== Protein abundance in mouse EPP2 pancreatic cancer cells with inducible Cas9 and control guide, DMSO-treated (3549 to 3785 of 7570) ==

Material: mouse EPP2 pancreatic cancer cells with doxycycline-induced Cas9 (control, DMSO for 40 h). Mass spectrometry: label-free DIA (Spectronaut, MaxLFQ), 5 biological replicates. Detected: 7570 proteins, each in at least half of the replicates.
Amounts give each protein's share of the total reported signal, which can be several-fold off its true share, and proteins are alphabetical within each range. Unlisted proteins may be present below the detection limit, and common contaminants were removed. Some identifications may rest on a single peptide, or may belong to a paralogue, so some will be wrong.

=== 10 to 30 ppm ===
- Abl2, Tyrosine-protein kinase ABL2
- Acot2, Acyl-coenzyme A thioesterase 2, mitochondrial
- Adam17, Disintegrin and metalloproteinase domain-containing protein 17
- Add3, Gamma-adducin
- Aebp1, Adipocyte enhancer-binding protein 1
- Afg2b, ATPase family gene 2 protein homolog B
- Agfg2, Arf-GAP domain and FG repeat-containing protein 2
- Ago1, Protein argonaute-1
- Ankrd28, Serine/threonine-protein phosphatase 6 regulatory ankyrin repeat subunit A
- Ap1g2, AP-1 complex subunit gamma-like 2
- Araf, Serine/threonine-protein kinase A-Raf
- Asap1, Arf-GAP with SH3 domain, ANK repeat and PH domain-containing protein 1
- Atad2, ATPase family AAA domain-containing protein 2
- Atg7, Ubiquitin-like modifier-activating enzyme ATG7
- Atpaf2, ATP synthase mitochondrial F1 complex assembly factor 2
- Atrx, Transcriptional regulator ATRX
- Auh, Methylglutaconyl-CoA hydratase, mitochondrial
- Brat1, Integrator complex assembly factor BRAT1
- Casp8, Caspase-8
- Cavin3, Caveolae-associated protein 3
- Cc2d1a, Coiled-coil and C2 domain-containing protein 1A
- Ccdc25, Coiled-coil domain-containing protein 25
- Ccdc93, Coiled-coil domain-containing protein 93
- Cdk5rap3, CDK5 regulatory subunit-associated protein 3
- Cenpv, Centromere protein V
- Cep170b, Centrosomal protein of 170 kDa protein B
- Cfap20, Cilia- and flagella-associated protein 20
- Chmp7, Charged multivesicular body protein 7
- Ckap2, Cytoskeleton-associated protein 2
- Cmc2, COX assembly mitochondrial protein 2 homolog
- Cmtr1, Cap-specific mRNA (nucleoside-2'-O-)-methyltransferase 1
- Cnot11, CCR4-NOT transcription complex subunit 11
- Col4a5, Col4a5 protein
- Commd4, COMM domain-containing protein 4
- Comtd1, Catechol O-methyltransferase domain-containing protein 1
- Cox15, Heme A synthase COX15
- Cpd, Carboxypeptidase D
- Crot, Peroxisomal carnitine O-octanoyltransferase
- Ctcf, Transcriptional repressor CTCF
- Cul4a, Cullin-4A
- Cul7, Cullin-7
- Cwc25, Pre-mRNA-splicing factor CWC25 homolog
- Ddx28, Probable ATP-dependent RNA helicase DDX28
- Decr2, Peroxisomal 2,4-dienoyl-CoA reductase [(3E)-enoyl-CoA-producing]
- Dgcr8, Microprocessor complex subunit DGCR8
- Dhcr7, 7-dehydrocholesterol reductase
- Dhx8, ATP-dependent RNA helicase DHX8
- Diaph3, Protein diaphanous homolog 3
- Dip2a, Disco-interacting protein 2 homolog A
- Dlgap4, Disks large-associated protein 4
- Dpcd, Protein DPCD
- Dph5, Diphthine methyl ester synthase
- Dpm3, Dolichol-phosphate mannosyltransferase subunit 3
- DSCC1, Sister chromatid cohesion protein DCC1
- Dynll2, Dynein light chain 2, cytoplasmic
- Dyrk1a, Dual specificity tyrosine-phosphorylation-regulated kinase 1A
- Eefsec, Selenocysteine-specific elongation factor
- Ep400, E1A-binding protein p400
- Epb41l1, Band 4.1-like protein 1
- Exoc5, Exocyst complex component 5
- Exoc6b, Exocyst complex component 6B
- Exoc7, Exocyst complex component 7
- Fads3, Fatty acid desaturase 3
- Fam120c, Constitutive coactivator of PPAR-gamma-like protein 2
- Fam133b, Protein FAM133B
- Fam210a, Protein FAM210A
- Fam83d, Protein FAM83D
- Fam91a1, Protein FAM91A1
- Fastkd2, FAST kinase domain-containing protein 2, mitochondrial
- Fblim1, Filamin-binding LIM protein 1
- Fntb, Protein farnesyltransferase subunit beta
- Focad, Focadhesin
- Fryl, FRY like transcription coactivator
- Fstl1, Follistatin-related protein 1
- Gabarap, Gamma-aminobutyric acid receptor-associated protein
- Gamt, Guanidinoacetate N-methyltransferase
- Ggps1, Geranylgeranyl pyrophosphate synthase
- Git2, ARF GTPase-activating protein GIT2
- Gmip, GEM-interacting protein
- Gmpr, GMP reductase 1
- Gns, N-acetylglucosamine-6-sulfatase
- Gopc, Golgi-associated PDZ and coiled-coil motif-containing protein
- Gpaa1, GPI-anchor transamidase component GPAA1
- Gpx8, Probable glutathione peroxidase 8
- Gtf2h2, General transcription factor IIH subunit 2
- Gtf2h3, General transcription factor IIH subunit 3
- Haus3, HAUS augmin-like complex subunit 3
- Hax1, HCLS1-associated protein X-1
- Hikeshi, Protein Hikeshi
- Hmces, Abasic site processing protein HMCES
- Hook3, Protein Hook homolog 3
- Hras, GTPase HRas
- Hsd17b8, (3R)-3-hydroxyacyl-CoA dehydrogenase
- Htatip2, Protein HTATIP2
- Iah1, Isoamyl acetate-hydrolyzing esterase 1 homolog
- Imp3, U3 small nucleolar ribonucleoprotein protein IMP3
- Inpp5f, Phosphatidylinositide phosphatase SAC2
- Itch, E3 ubiquitin-protein ligase Itchy
- Kbtbd2, Kelch repeat and BTB domain-containing protein 2
- Kct2, Keratinocyte-associated transmembrane protein 2
- Kif23, Kinesin-like protein KIF23
- Kin, DNA/RNA-binding protein KIN17
- L2hgdh, L-2-hydroxyglutarate dehydrogenase, mitochondrial
- Lage3, EKC/KEOPS complex subunit Lage3
- Ldah, Lipid droplet-associated hydrolase
- Lipe, Hormone-sensitive lipase
- Lztfl1, Leucine zipper transcription factor-like protein 1
- Macf1, Microtubule-actin cross-linking factor 1, isoforms 1/2/3/4
- Mapk12, Mitogen-activated protein kinase 12
- Mbnl3, Muscleblind-like protein 3
- Mcm3ap, Germinal-center associated nuclear protein
- Med24, Mediator of RNA polymerase II transcription subunit 24
- Med25, Mediator of RNA polymerase II transcription subunit 25
- Meis1, Homeobox protein Meis1
- Mepce, 7SK snRNA methylphosphate capping enzyme
- Mex3c, RNA-binding E3 ubiquitin-protein ligase MEX3C
- Mia3, Transport and Golgi organization protein 1 homolog
- Mrpl33, Large ribosomal subunit protein bL33m
- Mrpl35, Large ribosomal subunit protein bL35m
- Mtcl2, Microtubule cross-linking factor 2
- Mtx1, Metaxin-1
- Mxra8, Matrix remodeling-associated protein 8
- Nadk, NAD kinase
- Ncaph2, Condensin-2 complex subunit H2
- Nck2, Cytoplasmic protein NCK2
- Ndufa13, NADH dehydrogenase [ubiquinone] 1 alpha subcomplex subunit 13
- Ndufa6, NADH dehydrogenase [ubiquinone] 1 alpha subcomplex subunit 6
- Nek9, Serine/threonine-protein kinase Nek9
- Nfix, Nuclear factor 1 X-type
- Nfx1, Transcriptional repressor NF-X1
- Nrf1, Nuclear respiratory factor 1
- Nudt14, Uridine diphosphate glucose pyrophosphatase NUDT14
- Nxt1, NTF2-related export protein 1
- Oard1, ADP-ribose glycohydrolase OARD1
- Odr4, Protein odr-4 homolog
- P3h1, Prolyl 3-hydroxylase 1
- Pard6b, Partitioning defective 6 homolog beta
- Pcbp3, Poly(rC)-binding protein 3
- Pcnt, Pericentrin
- Pdf, Peptide deformylase, mitochondrial
- Pdlim2, PDZ and LIM domain protein 2
- Pfdn5, Prefoldin subunit 5
- Pick1, PRKCA-binding protein
- Plekhf1, Pleckstrin homology domain-containing family F member 1
- Pop5, Ribonuclease P/MRP protein subunit POP5
- Pou2f1, POU domain, class 2, transcription factor 1
- Ppcs, Phosphopantothenate--cysteine ligase
- Ppp1r12c, Protein phosphatase 1 regulatory subunit 12C
- Prkca, Protein kinase C alpha type
- Prmt6, Protein arginine N-methyltransferase 6
- Prnp, Major prion protein
- Prp4k, Serine/threonine-protein kinase PRP4 homolog
- Ptcd1, Pentatricopeptide repeat-containing protein 1, mitochondrial
- Ptn, Pleiotrophin
- Pusl1, tRNA pseudouridine synthase-like 1
- Pwwp3a, PWWP domain-containing DNA repair factor 3A
- Q8C3W1, Uncharacterized protein C1orf198 homolog
- Qser1, Glutamine and serine-rich protein 1
- R3hdm1, R3H domain containing 1
- Rab31, Ras-related protein Rab-31
- Rab35, Ras-related protein Rab-35
- Rab4b, Ras-related protein Rab-4B
- Rabgap1, Rab GTPase-activating protein 1
- Rabgef1, Rab5 GDP/GTP exchange factor
- Raf1, RAF proto-oncogene serine/threonine-protein kinase
- Rap2a, Ras-related protein Rap-2a
- Rap2c, Ras-related protein Rap-2c
- Rbck1, RanBP-type and C3HC4-type zinc finger-containing protein 1
- Rcbtb2, RCC1 and BTB domain-containing protein 2
- Rfx1, MHC class II regulatory factor RFX1
- Ric8b, Chaperone Ric-8B
- Riok2, Serine/threonine-protein kinase RIO2
- Rnf7, RING-box protein 2
- Rprd2, Regulation of nuclear pre-mRNA domain-containing protein 2
- Rptor, Regulatory-associated protein of mTOR
- Rpusd4, Pseudouridylate synthase RPUSD4, mitochondrial
- Rsrc1, Serine/Arginine-related protein 53
- Rxrb, Retinoic acid receptor RXR-beta
- Sar1a, Small COPII coat GTPase SAR1A
- Sde2, Splicing regulator SDE2
- Setd6, N-lysine methyltransferase SETD6
- Sipa1, Signal-induced proliferation-associated protein 1
- Slc12a4, Solute carrier family 12 member 4
- Slc25a1, Tricarboxylate transport protein, mitochondrial
- Slc4a7, Sodium bicarbonate cotransporter 3
- Slirp, SRA stem-loop-interacting RNA-binding protein, mitochondrial
- Smarcad1, SWI/SNF-related matrix-associated actin-dependent regulator of chromatin subfamily A containing DEAD/H box 1
- Smg7, Nonsense-mediated mRNA decay factor SMG7
- Smpdl3b, Acid sphingomyelinase-like phosphodiesterase 3b
- Sorbs1, Sorbin and SH3 domain-containing protein 1
- Spg7, Mitochondrial inner membrane m-AAA protease component paraplegin
- Spryd3, SPRY domain containing 3
- Sqor, Sulfide:quinone oxidoreductase, mitochondrial
- Ssbp3, Single-stranded DNA-binding protein 3
- Strbp, Spermatid perinuclear RNA-binding protein
- Synj2, Synaptojanin-2
- Tab1, TGF-beta-activated kinase 1 and MAP3K7-binding protein 1
- Tanc1, Protein TANC1
- Tbc1d5, TBC1 domain family member 5
- Tbcel, Tubulin-specific chaperone cofactor E-like protein
- Tbk1, Serine/threonine-protein kinase TBK1
- Tead1, Transcriptional enhancer factor TEF-1
- Tefm, Transcription elongation factor, mitochondrial
- Thg1l, Probable tRNA(His) guanylyltransferase
- Tmem87a, Transmembrane protein 87A
- Tonsl, Tonsoku-like protein
- Top3b, DNA topoisomerase 3-beta-1
- Tor1aip2, Torsin-1A-interacting protein 2
- Tor1b, Torsin-1B
- Trappc11, Trafficking protein particle complex subunit 11
- Trio, Triple functional domain protein
- Trmt10a, tRNA methyltransferase 10 homolog A
- Ttc4, Tetratricopeptide repeat protein 4
- Tubgcp4, Gamma-tubulin complex component 4
- Tut1, Speckle targeted PIP5K1A-regulated poly(A) polymerase
- Uba5, Ubiquitin-like modifier-activating enzyme 5
- Ubac2, Ubiquitin-associated domain-containing protein 2
- Ubr1, E3 ubiquitin-protein ligase UBR1
- Ubr3, E3 ubiquitin-protein ligase UBR3
- Usp36, Ubiquitin carboxyl-terminal hydrolase 36
- Uvrag, UV radiation resistance-associated protein
- Vkorc1, Vitamin K epoxide reductase complex subunit 1
- Vkorc1l1, Vitamin K epoxide reductase complex subunit 1-like protein 1
- Vps16, Vacuolar protein sorting-associated protein 16 homolog
- Vps26c, Vacuolar protein sorting-associated protein 26C
- Vps35l, VPS35 endosomal protein-sorting factor-like
- Vps41, Vacuolar protein sorting-associated protein 41 homolog
- Vps72, Vacuolar protein sorting-associated protein 72 homolog
- Vti1b, Vesicle transport through interaction with t-SNAREs homolog 1B
- Wdr11, WD repeat-containing protein 11
- Xrn1, 5'-3' exoribonuclease 1
- Yipf4, Protein YIPF4
- Zbtb7a, Zinc finger and BTB domain-containing protein 7A
- Zc3h7b, Zinc finger CCCH type containing 7B
- Zdhhc13, Palmitoyltransferase ZDHHC13
- Zmym2, Zinc finger MYM-type protein 2
- Znf280c, Zinc finger protein 280C